Proteins secreted into culture medium by human IMR-90 lung fibroblasts

IMR-90 is a normal human fetal lung fibroblast line. Here its conditioned medium was profiled, pooled across unstimulated cells, cells activated into collagen-producing myofibroblasts with TGF-β1, and TGF-β1-activated cells given sanglifehrin A. Sanglifehrin A is a bacterial macrocycle first identified as a binder of cyclophilin A. This study instead found that in live cells it engages chiefly cyclophilin B (PPIB), an endoplasmic reticulum chaperone that helps fold collagen type I. The study also found that sanglifehrin A induces secretion of cyclophilin B and reduces collagen secretion by myofibroblasts.

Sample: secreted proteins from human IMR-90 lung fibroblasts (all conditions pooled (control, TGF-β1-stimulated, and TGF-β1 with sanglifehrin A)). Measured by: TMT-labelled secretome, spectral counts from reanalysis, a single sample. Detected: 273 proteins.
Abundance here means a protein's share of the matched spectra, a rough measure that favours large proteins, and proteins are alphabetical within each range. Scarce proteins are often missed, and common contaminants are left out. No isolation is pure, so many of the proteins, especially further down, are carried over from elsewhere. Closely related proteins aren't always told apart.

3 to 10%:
  COL1A1 (Collagen alpha-1(I) chain)
  COL1A2 (Collagen alpha-2(I) chain)
  COL6A3 (Collagen alpha-3(VI) chain)
  FN1 (Fibronectin)

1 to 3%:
  ACTB (Actin, cytoplasmic 1)
  ACTN1 (Alpha-actinin-1)
  COL12A1 (Collagen alpha-1(XII) chain)
  COL3A1 (Collagen alpha-1(III) chain)
  COL5A1 (Collagen alpha-1(V) chain)
  COL6A1 (Collagen alpha-1(VI) chain)
  COL6A2 (Collagen alpha-2(VI) chain)
  FBN1 (Fibrillin-1)
  FLNA (Filamin-A)
  MMP2 (72 kDa type IV collagenase)
  PLEC (Plectin)
  QSOX1 (Sulfhydryl oxidase 1)
  SERPINE1 (Plasminogen activator inhibitor 1)
  SPARC (SPARC)
  TGFBI (Transforming growth factor-beta-induced protein ig-h3)
  VIM (Vimentin)

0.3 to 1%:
  ACTN4 (Alpha-actinin-4)
  ALDOA (Fructose-bisphosphate aldolase A)
  BGN (Biglycan)
  CALU (Calumenin)
  CLSTN1 (Calsyntenin-1)
  CLU (Clusterin)
  COL15A1 (Collagen alpha-1(XV) chain)
  COL4A1 (Collagen alpha-1(IV) chain)
  COL4A2 (Collagen alpha-2(IV) chain)
  COL5A2 (Collagen alpha-2(V) chain)
  DCN (Decorin)
  EEF2 (Elongation factor 2)
  ENO1 (Alpha-enolase)
  FBN2 (Fibrillin-2)
  FSTL1 (Follistatin-related protein 1)
  GPI (Glucose-6-phosphate isomerase)
  HSPA8 (Heat shock cognate 71 kDa protein)
  IGFBP5 (Insulin-like growth factor-binding protein 5)
  IGFBP7 (Insulin-like growth factor-binding protein 7)
  INHBA (Inhibin beta A chain)
  LAMB1 (Laminin subunit beta-1)
  LAMC1 (Laminin subunit gamma-1)
  LDHA (L-lactate dehydrogenase A chain)
  LMNA (Prelamin-A/C)
  LTBP1 (Latent-transforming growth factor beta-binding protein 1)
  LTBP2 (Latent-transforming growth factor beta-binding protein 2)
  LUM (Lumican)
  MMP1 (Interstitial collagenase)
  MSN (Moesin)
  MYH9 (Myosin-9)
  NID2 (Nidogen-2)
  NUCB1 (Nucleobindin-1)
  P4HB (Protein disulfide-isomerase)
  PCOLCE (Procollagen C-endopeptidase enhancer 1)
  PDIA3 (Protein disulfide-isomerase A3)
  PFN1 (Profilin-1)
  PKM (Pyruvate kinase PKM)
  PLOD1 (Procollagen-lysine,2-oxoglutarate 5-dioxygenase 1)
  POSTN (Periostin)
  PPIA (Peptidyl-prolyl cis-trans isomerase A)
  PPIB (Peptidyl-prolyl cis-trans isomerase B)
  PTX3 (Pentraxin-related protein PTX3)
  PXDN (Peroxidasin homolog)
  RRBP1 (Ribosome-binding protein 1)
  SERPINE2 (Glia-derived nexin)
  THBS1 (Thrombospondin-1)
  TIMP1 (Metalloproteinase inhibitor 1)
  TLN1 (Talin-1)
  TNC (Tenascin)
  TPI1 (Triosephosphate isomerase)
  TUBA1B (Tubulin alpha-1B chain)
  TUBB (Tubulin beta chain)
  VCL (Vinculin)
  YWHAZ (14-3-3 protein zeta/delta)

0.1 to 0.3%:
  ACLY (ATP-citrate synthase)
  ACTA1 (Actin, alpha skeletal muscle)
  ARHGDIA (Rho GDP-dissociation inhibitor 1)
  ATP5F1B (ATP synthase F(1) complex subunit beta, mitochondrial)
  BMP1 (Bone morphogenetic protein 1)
  C1R (Complement C1r subcomponent)
  C1S (Complement C1s subcomponent)
  CALD1 (Caldesmon)
  CAST (Calpastatin)
  CCDC80 (Coiled-coil domain-containing protein 80)
  CCN1 (CCN family member 1)
  CCN2 (CCN family member 2)
  CDH2 (Cadherin-2)
  CFL1 (Cofilin-1)
  COL11A1 (Collagen alpha-1(XI) chain)
  COL7A1 (Collagen alpha-1(VII) chain)
  COMP (Cartilage oligomeric matrix protein)
  COTL1 (Coactosin-like protein)
  CPA4 (Carboxypeptidase A4)
  CST3 (Cystatin-C)
  CTHRC1 (Collagen triple helix repeat-containing protein 1)
  CTSB (Cathepsin B)
  DKK3 (Dickkopf-related protein 3)
  DMBT1 (Scavenger receptor cysteine-rich domain-containing protein DMBT1)
  DPP3 (Dipeptidyl peptidase 3)
  ECM1 (Extracellular matrix protein 1)
  EEF1A1 (Elongation factor 1-alpha 1)
  EMILIN1 (EMILIN-1)
  FBLN1 (Fibulin-1)
  FBLN5 (Fibulin-5)
  FLNB (Filamin-B)
  FSCN1 (Fascin)
  GANAB (Neutral alpha-glucosidase AB)
  GAPDH (Glyceraldehyde-3-phosphate dehydrogenase)
  GARS1 (Glycine--tRNA ligase)
  GAS6 (Growth arrest-specific protein 6)
  GDI1 (Rab GDP dissociation inhibitor alpha)
  GDI2 (Rab GDP dissociation inhibitor beta)
  GLOD4 (Glyoxalase domain-containing protein 4)
  GSN (Gelsolin)
  GSR (Glutathione reductase, mitochondrial)
  GSTP1 (Glutathione S-transferase P)
  HEXB (Beta-hexosaminidase subunit beta)
  HNRNPA1 (Heterogeneous nuclear ribonucleoprotein A1)
  HNRNPA2B1 (Heterogeneous nuclear ribonucleoproteins A2/B1)
  HSP90AA1 (Heat shock protein HSP 90-alpha)
  HSPA1A (Heat shock 70 kDa protein 1A)
  HSPA5 (Endoplasmic reticulum chaperone BiP)
  HSPB1 (Heat shock protein beta-1)
  HSPD1 (60 kDa heat shock protein, mitochondrial)
  HSPG2 (Basement membrane-specific heparan sulfate proteoglycan core protein)
  HTRA1 (Serine protease HTRA1)
  IGFBP3 (Insulin-like growth factor-binding protein 3)
  IGFBP4 (Insulin-like growth factor-binding protein 4)
  IQGAP1 (Ras GTPase-activating-like protein IQGAP1)
  LAMA4 (Laminin subunit alpha-4)
  LDHB (L-lactate dehydrogenase B chain)
  LGALS1 (Galectin-1)
  LGALS3BP (Galectin-3-binding protein)
  LOXL2 (Lysyl oxidase homolog 2)
  MDH1 (Malate dehydrogenase, cytoplasmic)
  MDH2 (Malate dehydrogenase, mitochondrial)
  MMP3 (Stromelysin-1)
  MYDGF (Myeloid-derived growth factor)
  MYL6 (Myosin light polypeptide 6)
  NID1 (Nidogen-1)
  NME2 (Nucleoside diphosphate kinase B)
  NPTX1 (Neuronal pentraxin-1)
  NUCB2 (Nucleobindin-2)
  PAPPA (Pappalysin-1)
  PARK7 (Parkinson disease protein 7)
  PDIA6 (Protein disulfide-isomerase A6)
  PEBP1 (Phosphatidylethanolamine-binding protein 1)
  PGAM1 (Phosphoglycerate mutase 1)
  PGK1 (Phosphoglycerate kinase 1)
  PLOD3 (Multifunctional procollagen lysine hydroxylase and glycosyltransferase LH3)
  PLS3 (Plastin-3)
  PRDX1 (Peroxiredoxin-1)
  PRDX2 (Peroxiredoxin-2)
  PRDX6 (Peroxiredoxin-6)
  PSAT1 (Phosphoserine aminotransferase)
  RBBP4 (Histone-binding protein RBBP4)
  RCN3 (Reticulocalbin-3)
  SDF4 (45 kDa calcium-binding protein)
  SERPINF1 (Pigment epithelium-derived factor)
  SERPINH1 (Serpin H1)
  SOD1 (Superoxide dismutase [Cu-Zn])
  SPTAN1 (Spectrin alpha chain, non-erythrocytic 1)
  SPTBN1 (Spectrin beta chain, non-erythrocytic 1)
  TAGLN (Transgelin)
  TIMP2 (Metalloproteinase inhibitor 2)
  TKT (Transketolase)
  TMSB4X (Thymosin beta-4)
  TPM4 (Tropomyosin alpha-4 chain)
  TXN (Thioredoxin)
  TXNDC5 (Thioredoxin domain-containing protein 5)
  TXNRD1 (Thioredoxin reductase 1, cytoplasmic)
  UBA1 (Ubiquitin-like modifier-activating enzyme 1)
  UBA52 (Ubiquitin-ribosomal protein eL40 fusion protein)
  UCHL1 (Ubiquitin carboxyl-terminal hydrolase isozyme L1)
  VASN (Vasorin)
  VCAN (Versican core protein)
  VCP (Transitional endoplasmic reticulum ATPase)
  XYLT1 (Xylosyltransferase 1)
  YWHAE (14-3-3 protein epsilon)
  YWHAG (14-3-3 protein gamma)

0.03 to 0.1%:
  ACTR2 (Actin-related protein 2)
  ACTR3 (Actin-related protein 3)
  ADAM19 (Disintegrin and metalloproteinase domain-containing protein 19)
  AGRN (Agrin)
  AKR1A1 (Aldo-keto reductase family 1 member A1)
  ALCAM (CD166 antigen)
  ANXA2 (Annexin A2)
  APEH (Acylamino-acid-releasing enzyme)
  ARPC2 (Actin-related protein 2/3 complex subunit 2)
  BASP1 (Brain acid soluble protein 1)
  CALM1 (Calmodulin-1)
  CALR (Calreticulin)
  CAP1 (Adenylyl cyclase-associated protein 1)
  CCT2 (T-complex protein 1 subunit beta)
  CCT8 (T-complex protein 1 subunit theta)
  CD248 (Endosialin)
  CD44 (CD44 antigen)
  CDH6 (Cadherin-6)
  CLEC11A (C-type lectin domain family 11 member A)
  CLIC1 (Chloride intracellular channel protein 1)
  CLIC4 (Chloride intracellular channel protein 4)
  COL16A1 (Collagen alpha-1(XVI) chain)
  COL5A3 (Collagen alpha-3(V) chain)
  COPG1 (Coatomer subunit gamma-1)
  CORO1C (Coronin-1C)
  CTSD (Cathepsin D)
  DBN1 (Drebrin)
  DDX39B (Spliceosome RNA helicase DDX39B)
  DLD (Dihydrolipoyl dehydrogenase, mitochondrial)
  DSP (Desmoplakin)
  EEF1G (Elongation factor 1-gamma)
  EIF4A1 (Eukaryotic initiation factor 4A-I)
  EIF4B (Eukaryotic translation initiation factor 4B)
  EXT2 (Exostosin-2)
  FKBP10 (Peptidyl-prolyl cis-trans isomerase FKBP10)
  FST (Follistatin)
  GALNT10 (Polypeptide N-acetylgalactosaminyltransferase 10)
  GALNT2 (Polypeptide N-acetylgalactosaminyltransferase 2)
  GLUD2 (Glutamate dehydrogenase 2, mitochondrial)
  GOLM1 (Golgi membrane protein 1)
  GOT2 (Aspartate aminotransferase, mitochondrial)
  H2BC5 (Histone H2B type 1-D)
  HEXA (Beta-hexosaminidase subunit alpha)
  HMGN2 (Non-histone chromosomal protein HMG-17)
  HNRNPD (Heterogeneous nuclear ribonucleoprotein D0)
  HNRNPK (Heterogeneous nuclear ribonucleoprotein K)
  HSPA4 (Heat shock 70 kDa protein 4)
  HSPE1 (10 kDa heat shock protein, mitochondrial)
  IDH1 (Isocitrate dehydrogenase [NADP] cytoplasmic)
  ITGBL1 (Integrin beta-like protein 1)
  KPNB1 (Importin subunit beta-1)
  LASP1 (LIM and SH3 domain protein 1)
  LDLR (Low-density lipoprotein receptor)
  LRP1 (Prolow-density lipoprotein receptor-related protein 1)
  LTBP4 (Latent-transforming growth factor beta-binding protein 4)
  LYZ (Lysozyme C)
  MFAP4 (Microfibril-associated glycoprotein 4)
  MFGE8 (Lactadherin)
  MRC2 (C-type mannose receptor 2)
  MXRA8 (Matrix remodeling-associated protein 8)
  NES (Nestin)
  P3H1 (Prolyl 3-hydroxylase 1)
  PEPD (Xaa-Pro dipeptidase)
  PGD (6-phosphogluconate dehydrogenase, decarboxylating)
  PHPT1 (14 kDa phosphohistidine phosphatase)
  PLOD2 (Procollagen-lysine,2-oxoglutarate 5-dioxygenase 2)
  PPP2CB (Serine/threonine-protein phosphatase 2A catalytic subunit beta isoform)
  PRKCSH (Glucosidase 2 subunit beta)
  PSMD1 (26S proteasome non-ATPase regulatory subunit 1)
  PTBP1 (Polypyrimidine tract-binding protein 1)
  RCN1 (Reticulocalbin-1)
  RSU1 (Ras suppressor protein 1)
  S100A11 (Protein S100-A11)
  SEMA7A (Semaphorin-7A)
  SERPINB6 (Serpin B6)
  SND1 (Staphylococcal nuclease domain-containing protein 1)
  SOD2 (Superoxide dismutase [Mn], mitochondrial)
  SRPX2 (Sushi repeat-containing protein SRPX2)
  SSC5D (Soluble scavenger receptor cysteine-rich domain-containing protein SSC5D)
  STC2 (Stanniocalcin-2)
  SYNCRIP (Heterogeneous nuclear ribonucleoprotein Q)
  TALDO1 (Transaldolase)
  TCP1 (T-complex protein 1 subunit alpha)
  TGFB1 (Transforming growth factor beta-1 proprotein)
  TGOLN2 (Trans-Golgi network integral membrane protein 2)
  TNFRSF11B (Tumor necrosis factor receptor superfamily member 11B)
  TPT1 (Translationally-controlled tumor protein)
  TUBB4B (Tubulin beta-4B chain)
  UBE2N (Ubiquitin-conjugating enzyme E2 N)
  VASP (Vasodilator-stimulated phosphoprotein)
  WDR1 (WD repeat-containing protein 1)
  XRCC6 (X-ray repair cross-complementing protein 6)
  YWHAB (14-3-3 protein beta/alpha)

Extracellular matrix proteins dominate the medium: type I, III, V, VI and XII collagens, fibronectin, fibrillins, SPARC and decorin, along with matrix-remodelling enzymes such as MMP2, MMP1 and LOXL2. TGF-β-responsive secreted proteins including plasminogen activator inhibitor 1 (SERPINE1), TGFBI and periostin also rank high, and cyclophilin B itself is detected in the medium. Abundant cytoskeletal and glycolytic proteins such as filamins, actin, vimentin and enolase most likely come from cells that lysed or shed material during culture rather than from true secretion. Values are each protein's share of spectral counts in a single sample pooled across all conditions, not absolute amounts, so they cannot show the effect of TGF-β1 or sanglifehrin A.